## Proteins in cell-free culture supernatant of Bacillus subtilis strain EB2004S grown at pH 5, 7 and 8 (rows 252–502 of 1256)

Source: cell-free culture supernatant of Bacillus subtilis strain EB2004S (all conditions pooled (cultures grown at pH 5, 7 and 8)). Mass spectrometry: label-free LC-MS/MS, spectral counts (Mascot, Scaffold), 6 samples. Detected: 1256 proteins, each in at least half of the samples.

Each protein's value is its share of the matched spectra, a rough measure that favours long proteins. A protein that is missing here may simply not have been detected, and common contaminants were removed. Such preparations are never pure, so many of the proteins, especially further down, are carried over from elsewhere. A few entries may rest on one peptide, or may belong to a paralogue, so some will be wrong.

WP_060398103.1, YebC/PmpR family DNA-binding transcriptional regulator | 920 ppm
WP_003236755.1, aspartate ammonia-lyase | 920 ppm
aroA, Protein AroA(G) | 910 ppm
WP_004397721.1, 5-(carboxyamino)imidazole ribonucleotide mutase | 910 ppm
fer, Ferredoxin | 910 ppm
WP_060398983.1, dihydrolipoyl dehydrogenase | 900 ppm
WP_060397749.1, pyridoxal 5'-phosphate synthase glutaminase subunit PdxT | 900 ppm
WP_060399279.1, acyl--CoA ligase | 890 ppm
WP_060398464.1, NO-inducible flavohemoprotein | 890 ppm
SPY20549.1, aminotransferase | 890 ppm
WP_060399591.1, flagellin Hag | 880 ppm
WP_060399255.1, glyceraldehyde-3-phosphate dehydrogenase | 870 ppm
WP_003225731.1 | 860 ppm
WP_060398437.1, phage major capsid protein | 860 ppm
walR, Transcriptional regulatory protein WalR | 860 ppm
WP_004398029.1, aspartate 1-decarboxylase | 860 ppm
WP_060398633.1, chemotaxis protein CheA | 850 ppm
WP_060399210.1, glutamate-1-semialdehyde 2,1-aminomutase | 850 ppm
WP_060397929.1, DUF1775 domain-containing protein | 850 ppm
rpsB, Small ribosomal subunit protein uS2 | 850 ppm
WP_003236907.1, elongation factor P | 830 ppm
QOR90880.1 | 810 ppm, found in 5 of 6
WP_060398044.1, glycoside hydrolase family 26 protein | 810 ppm
WP_003155970.1, co-chaperone GroES | 810 ppm
WP_060399818.1, UDP-glucose 4-epimerase GalE | 810 ppm
WP_060399009.1, aminomethyl-transferring glycine dehydrogenase subunit GcvPB | 810 ppm
WP_003236288.1, universal stress protein | 810 ppm
ssbA, Single-stranded DNA-binding protein A | 810 ppm
WP_060398554.1, neutral metalloprotease NprE | 800 ppm
WP_060398744.1, glutamate synthase large subunit | 800 ppm
WP_087990574.1, DNA-binding response regulator ResD | 800 ppm
WP_060399494.1, ribonuclease R | 800 ppm
WP_004398069.1 | 790 ppm
WP_060399231.1, enoyl-CoA hydratase | 790 ppm
WP_060399575.1, C39 family peptidase | 790 ppm
WP_003239678.1, glutamate-1-semialdehyde 2,1-aminomutase | 780 ppm
WP_003235830.1, CTP synthase (glutamine hydrolyzing) | 770 ppm
WP_003238603.1, DAK2 domain-containing protein | 770 ppm
WP_060399474.1, iron-hydroxamate ABC transporter substrate-binding protein | 760 ppm
QOR92605.1 | 760 ppm
WP_003237890.1, tyrosine--tRNA ligase | 760 ppm
WP_003239459.1, subtilisin AprE | 760 ppm
cshA, DEAD-box ATP-dependent RNA helicase CshA | 740 ppm
WP_060399622.1, dTDP-glucose 4,6-dehydratase | 740 ppm
WP_003237846.1, molybdenum cofactor biosynthesis protein MoaB | 740 ppm
WP_187957024.1, citrate synthase | 740 ppm
WP_004398043.1, 4-hydroxy-tetrahydrodipicolinate reductase | 740 ppm
WP_060399338.1, phosphoenolpyruvate carboxykinase (ATP) | 730 ppm
WP_060399002.1, bifunctional methylenetetrahydrofolate dehydrogenase/methenyltetrahydrofolate cyclohydrolase FolD | 720 ppm
WP_060399629.1, glucosaminidase domain-containing protein | 720 ppm
WP_060397865.1, DUF4352 domain-containing protein | 720 ppm
WP_060399728.1, nitrate reductase subunit beta | 720 ppm
WP_060398583.1, S8 family serine peptidase | 710 ppm, found in 4 of 6
asnB, Asparagine synthetase [glutamine-hydrolyzing] 1 | 700 ppm
WP_060399137.1, histidine--tRNA ligase | 700 ppm
WP_003235424.1, hypothetical protein | 700 ppm
WP_060399916.1, decarboxylating NADP(+)-dependent phosphogluconate dehydrogenase | 690 ppm, found in 5 of 6
WP_060399424.1, hypothetical protein | 690 ppm
WP_060398529.1, molybdopterin molybdotransferase MoeA | 680 ppm
WP_060398066.1, phosphoribosylformylglycinamidine synthase subunit PurQ | 670 ppm
WP_060398391.1, enoyl-ACP reductase FabI | 670 ppm
codY, Global transcriptional regulator CodY | 670 ppm
WP_060399830.1, glycoside hydrolase family 1 protein | 670 ppm
WP_060398298.1, uroporphyrinogen decarboxylase | 660 ppm
WP_003236762.1, ADP-ribose pyrophosphatase | 660 ppm
WP_019258411.1, chemotaxis protein CheW | 660 ppm
QKS04214.1, 2,3,4,5-tetrahydropyridine-2,6-dicarboxylate N-acetyltransferase | 650 ppm, found in 5 of 6
abrB, Transition state regulatory protein AbrB | 650 ppm
rplC, Large ribosomal subunit protein uL3 | 650 ppm
CON73649.1 | 650 ppm
WP_060399798.1, 6-phospho-beta-glucosidase LicH | 640 ppm
QKS05260.1, cytochrome c-550 | 640 ppm, found in 5 of 6
WP_060398780.1, hypothetical protein | 630 ppm
WP_060398638.1, proline--tRNA ligase | 630 ppm
WP_060398482.1, PepSY domain-containing protein | 630 ppm
WP_060399011.1, glycine cleavage system aminomethyltransferase GcvT | 630 ppm
WP_003235403.1, pyrophosphatase PpaX | 630 ppm
WP_060398593.1, glutamine-hydrolyzing carbamoyl-phosphate synthase small subunit | 630 ppm
WP_003239467.1, SDR family oxidoreductase | 620 ppm
WP_060398030.1, SDR family oxidoreductase | 620 ppm
SPY13758.1, DNA gyrase subunit beta | 620 ppm, found in 5 of 6
WP_088110992.1, PTS sugar transporter subunit IIA | 620 ppm
yerH, Uncharacterized lipoprotein YerH | 610 ppm, found in 5 of 6
QPD81030.1, flagellar motor switch phosphatase FliY | 610 ppm
hbs, DNA-binding protein HU 1 | 600 ppm
QOR90879.1, ribose-phosphate diphosphokinase | 600 ppm
WP_087992256.1, transcription elongation factor GreA | 600 ppm
WP_147773046.1, multifunctional 2',3'-cyclic-nucleotide 2'-phosphodiesterase/3'-nucleotidase/5'-nucleotidase | 600 ppm, found in 5 of 6
WP_060399349.1, 2-succinyl-5-enolpyruvyl-6-hydroxy-3-cyclohexene-1-carboxylic-acid synthase | 590 ppm
WP_060399143.1, tRNA preQ1(34) S-adenosylmethionine ribosyltransferase-isomerase QueA | 590 ppm
aroC, Chorismate synthase | 590 ppm
WP_087991491.1, type I glutamate--ammonia ligase | 590 ppm
WP_032732103.1, chemotaxis protein CheV | 580 ppm
WP_019259199.1, DUF4479 domain-containing protein | 580 ppm, found in 5 of 6
WP_080429000.1, penicillin-binding protein 2B | 580 ppm
WP_003240637.1, 6-phospho-beta-glucosidase GmuD | 580 ppm
QNK36922.1, ATP-dependent zinc metalloprotease FtsH | 570 ppm
WP_060398180.1, acetoin dehydrogenase complex dihydrolipoyllysine-residue acetyltransferase | 570 ppm
qcrA, Menaquinol:cytochrome c reductase iron-sulfur subunit | 570 ppm
WP_004397717.1, phosphoribosylformylglycinamidine synthase subunit PurS | 570 ppm
WP_060398646.1, insulinase family protein | 570 ppm
WP_013350729.1, pyridoxal 5'-phosphate synthase lyase subunit PdxS | 570 ppm
WP_024122790.1, DNA starvation/stationary phase protection protein, partial | 570 ppm
WP_003237574.1, rod shape-determining protein MreB | 560 ppm
WP_060399578.1, N-acetylglucosamine-6-phosphate deacetylase | 560 ppm
WP_060399413.1, 5' nucleotidase NucF | 560 ppm
WP_060399252.1, threonine--tRNA ligase | 560 ppm, found in 5 of 6
WP_060399400.1, YukJ family protein | 560 ppm
WP_003242372.1, serine--tRNA ligase | 560 ppm
nusA, Transcription termination/antitermination protein NusA | 560 ppm
QPG29785.1, RNase adapter RapZ | 560 ppm
WP_003236978.1, MBL fold metallo-hydrolase | 550 ppm
WP_069150556.1, deferrochelatase/peroxidase EfeB | 550 ppm
kduI, 4-deoxy-L-threo-5-hexosulose-uronate ketol-isomerase | 550 ppm
WP_003236931.1 | 540 ppm
WP_003239010.1, anti-sigma factor domain-containing protein | 540 ppm, found in 5 of 6
QRQ51988.1, 2-C-methyl-D-erythritol 4-phosphate cytidylyltransferase | 530 ppm
QOJ83419.1 | 530 ppm
WP_060397810.1, penicillin binding protein PBP4B | 520 ppm
WP_060398549.1, YktB family protein | 520 ppm
QKS04020.1, DUF1641 domain-containing protein | 520 ppm
QNK36092.1, metalloregulation DNA-binding stress protein MgrA | 520 ppm
WP_013352697.1, 30S ribosomal protein S1 | 520 ppm
QRQ52543.1, RidA family protein | 520 ppm, found in 4 of 6
WP_060398652.1, L-threonine 3-dehydrogenase | 510 ppm
WP_003238442.1, competence/damage-inducible protein A | 510 ppm
yceE, Uncharacterized protein YceE | 510 ppm
rplE, Large ribosomal subunit protein uL5 | 510 ppm
WP_060398226.1, sporulation control protein Spo0M | 510 ppm
WP_060397873.1, glycine/proline betaine ABC transporter substrate-binding protein OpuAC | 510 ppm
WP_060398543.1, peptide deformylase | 510 ppm
WP_060398597.1, orotidine-5'-phosphate decarboxylase | 510 ppm
WP_069150409.1, ribosome hibernation promotion factor | 500 ppm, found in 5 of 6
WP_148982891.1, L-lactate permease | 500 ppm
QKS06048.1, lactate utilization iron-sulfur protein LutA | 500 ppm, found in 4 of 6
QKS03389.1, (R,R)-butanediol dehydrogenase | 500 ppm
WP_060399260.1, DNA polymerase I | 500 ppm
WP_019259623.1, transcription antiterminator LytR | 490 ppm
WP_003235169.1, alpha/beta hydrolase | 490 ppm
WP_060397816.1, CdaA regulatory protein CdaR | 490 ppm
WP_003239227.1 | 490 ppm
sufA, Uncharacterized protein SufA | 490 ppm
CON37230.1 | 480 ppm, found in 5 of 6
WP_060399309.1, biotin synthase BioB | 470 ppm
WP_060398578.1, UDP-N-acetylmuramoyl-L-alanine--D-glutamate ligase | 470 ppm
WP_060399774.1, oxygen-insensitive NADPH nitroreductase | 470 ppm
WP_003156508.1, translation initiation factor IF-1 | 470 ppm
WP_060399396.1, type VII secretion protein EsaA | 470 ppm
ansA, L-asparaginase 1 | 460 ppm
QNA80840.1, superoxide dismutase | 460 ppm
WP_087992420.1, citrate synthase | 460 ppm, found in 5 of 6
WP_060398449.1, N-acetylmuramoyl-L-alanine amidase | 460 ppm
WP_003236223.1, beta-glucanase | 460 ppm, found in 5 of 6
WP_060399337.1, methionine adenosyltransferase | 460 ppm
WP_060399312.1, adenosylmethionine--8-amino-7-oxononanoate transaminase | 450 ppm
clpQ, ATP-dependent protease subunit ClpQ | 450 ppm
WP_060399488.1, oxidoreductase | 450 ppm
WP_136654887.1, ammonia-dependent NAD(+) synthetase | 450 ppm, found in 3 of 6
queF, NADPH-dependent 7-cyano-7-deazaguanine reductase | 450 ppm
WP_060399378.1, cystathionine beta-lyase PatB | 450 ppm
WP_003239309.1, beta-ketoacyl-ACP synthase III | 450 ppm, found in 5 of 6
prfA, Peptide chain release factor 1 | 450 ppm
QKS03413.1, phosphoribosylaminoimidazolesuccinocarboxamide synthase | 440 ppm
WP_013353662.1, phosphoglycerate kinase | 440 ppm
QKS05637.1, catabolite control protein A | 440 ppm
ydjO, Uncharacterized protein YdjO | 440 ppm
WP_003240275.1, pyridoxamine 5'-phosphate oxidase family protein | 430 ppm
rpsK, Small ribosomal subunit protein uS11 | 430 ppm, found in 5 of 6
WP_060398258.1 | 430 ppm
pncB, Nicotinate phosphoribosyltransferase | 430 ppm
WP_003235314.1, levansucrase | 420 ppm
xkdM, Phage-like element PBSX protein XkdM | 420 ppm
WP_087991682.1, 50S ribosomal protein L10 | 420 ppm
ribH, 6,7-dimethyl-8-ribityllumazine synthase | 420 ppm
QKS05083.1, DUF1002 domain-containing protein | 420 ppm, found in 5 of 6
yukE, Protein YukE | 420 ppm
WP_003242095.1 | 420 ppm
WP_003236360.1, iron-hydroxamate ABC transporter substrate-binding protein | 420 ppm
ywlF, Putative sugar phosphate isomerase YwlF | 420 ppm, found in 5 of 6
WP_014479063.1, bifunctional phosphoribosylaminoimidazolecarboxamide formyltransferase/IMP cyclohydrolase | 420 ppm
WP_080429121.1, D-glycerate dehydrogenase | 410 ppm
WP_013352417.1, transketolase | 410 ppm
WP_032732356.1, 3-methyl-2-oxobutanoate hydroxymethyltransferase | 410 ppm, found in 5 of 6
1QD9, Chain C, Purine Regulatory Protein Yabj | 410 ppm, found in 3 of 6
WP_032732155.1, protoporphyrinogen oxidase | 410 ppm
yoxD, Uncharacterized oxidoreductase YoxD | 410 ppm
WP_003240207.1, oxygen-insensitive NADPH nitroreductase | 410 ppm
WP_060398536.1, 1-phosphofructokinase | 410 ppm
WP_060398142.1, NADP-dependent oxidoreductase | 410 ppm
WP_003327233.1, ATP-binding cassette domain-containing protein | 410 ppm
WP_003241535.1 | 410 ppm
WP_019259159.1, acetyl-CoA carboxylase, carboxyltransferase subunit beta | 400 ppm
WP_185183737.1, biofilm matrix protein TasA | 400 ppm, found in 4 of 6
WP_003239507.1, 3'-5' exoribonuclease YhaM | 400 ppm
WP_060398071.1, DUF3048 domain-containing protein | 400 ppm
QPF45498.1, dihydroneopterin aldolase | 400 ppm
WP_003241809.1 | 400 ppm
WP_003241937.1, DL-endopeptidase inhibitor IseA | 400 ppm
WP_147772226.1, fatty acid biosynthesis protein YqhY | 400 ppm
WP_019258003.1 | 390 ppm
WP_060398617.1, Ig-like domain-containing protein | 390 ppm
WP_060398137.1, chemotaxis protein | 390 ppm
WP_003236348.1, sugar-phosphatase | 390 ppm
licB, Lichenan-specific phosphotransferase enzyme IIB component | 390 ppm
degU, Transcriptional regulatory protein DegU | 390 ppm
WP_060399613.1, UDP-N-acetylglucosamine 2-epimerase (non-hydrolyzing) | 390 ppm
WP_003241597.1, carboxy-terminal processing protease CtpA | 390 ppm
WP_060399182.1, phage major capsid protein | 390 ppm
WP_060399555.1, alpha-glycosidase | 390 ppm
QOR90933.1 | 380 ppm
WP_060398866.1, YpjP family protein | 380 ppm
WP_003237639.1, ribonuclease PH | 380 ppm
QRQ51625.1 | 380 ppm
WP_060398452.1, ring-cleaving dioxygenase | 380 ppm
nfo, Probable endonuclease 4 | 380 ppm
WP_019258905.1, endolytic transglycosylase MltG | 380 ppm
WP_060399872.1, N-acetyl-sulfur-metabolite deacetylase SndB | 380 ppm
WP_060398919.1, phosphoglycerate dehydrogenase | 370 ppm
WP_060398247.1, 5'-nucleotidase C-terminal domain-containing protein | 370 ppm
6E8D, Chain D, Beta sliding clamp,DNA mismatch repair protein MutL | 370 ppm
WP_060398161.1, PTS system trehalose-specific EIIBC component | 370 ppm
WP_060399230.1, electron transfer flavoprotein subunit beta | 370 ppm, found in 5 of 6
WP_087992306.1 | 370 ppm
WP_060398514.1, hypothetical protein | 370 ppm
QNK37004.1, iron-sulfur carrier protein/transcriptional regulator SalA | 370 ppm
QRQ50937.1, glycine--tRNA ligase subunit alpha | 360 ppm
WP_060399642.1, NAD(P)H-dependent oxidoreductase | 360 ppm
rpmE, Large ribosomal subunit protein bL31 | 360 ppm
mnmG, tRNA uridine 5-carboxymethylaminomethyl modification enzyme MnmG | 360 ppm
WP_003235778.1, uracil phosphoribosyltransferase | 360 ppm
yabR, Uncharacterized protein YabR | 360 ppm
WP_060399593.1, flagellar hook-associated protein FlgL | 360 ppm
4MDX, Chain B, mRNA interferase EndoA | 350 ppm
WP_060399342.1, carbonic anhydrase | 350 ppm
WP_003329133.1, pyruvate dehydrogenase complex E1 component subunit beta | 350 ppm
WP_060399689.1 | 350 ppm, found in 3 of 6
WP_060400036.1, PTS glucose transporter subunit IIA | 350 ppm
WP_060398738.1, D-alanyl-D-alanine carboxypeptidase/D-alanyl-D-alanine-endopeptidase | 350 ppm
yaaK, Nucleoid-associated protein YaaK | 350 ppm
QKS04444.1, ribosome recycling factor | 340 ppm
nadE, NH(3)-dependent NAD(+) synthetase | 340 ppm, found in 3 of 6
parC, DNA topoisomerase 4 subunit A | 340 ppm, found in 4 of 6
WP_060399140.1, protein translocase subunit SecDF | 340 ppm
WP_060398855.1, phytase | 340 ppm
rpsC, Small ribosomal subunit protein uS3 | 340 ppm
WP_087992336.1, ATP-dependent protease ATP-binding subunit ClpX | 340 ppm
WP_060399589.1, flagellar hook-associated protein 2 | 340 ppm
WP_060397770.1, 50S ribosomal protein L25/general stress protein Ctc | 340 ppm
prfB, Peptide chain release factor 2 | 340 ppm, found in 4 of 6
abh, Putative transition state regulator Abh | 340 ppm
1SEL, Chain B, Selenosubtilisin | 340 ppm